Title: Anp32b Acidic leucine-rich nuclear phosphoprotein 32 family member in Mesocricetus auratus

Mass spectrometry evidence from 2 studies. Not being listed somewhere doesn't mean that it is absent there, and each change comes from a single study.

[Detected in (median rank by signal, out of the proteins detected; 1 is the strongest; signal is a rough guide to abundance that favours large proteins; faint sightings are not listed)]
• BHK-21 cells [rank 820 of 7000 (1 study)]
• inferior colliculus [rank 2400 of 5000 (1 study)]

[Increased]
• 4 °C cold exposure vs 37 °C, in hamster BHK-21 fibroblast cells: 1.4x (n=4)